**Crystallin zeta (CRYZ), Equus caballus**

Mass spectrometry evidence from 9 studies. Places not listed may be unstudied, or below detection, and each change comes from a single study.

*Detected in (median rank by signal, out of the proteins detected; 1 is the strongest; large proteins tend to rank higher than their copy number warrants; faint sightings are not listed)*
* left ventricle	rank 120 of 3600 (2 studies, 100 to 140)
* right atrium	rank 140 of 3900 (2 studies, 140 to 150)
* right ventricle	rank 150 of 4600 (1 study)
* left atrium	rank 190 of 3100 (3 studies, 160 to 220)
* articular cartilage	rank 250 of 3000 (1 study)
* superficial digital flexor tendon	rank 560 of 4600 (1 study)
* common digital extensor tendon	rank 590 of 3800 (1 study)
* deep digital flexor tendon	rank 620 of 3900 (1 study)
* endometrium	rank 520 of 2000 (1 study)
* dental pulp	rank 350 of 880 (1 study)
* seminal plasma	rank 360 of 550 (1 study)
* myofibroblasts	rank 1400 of 3200 (1 study)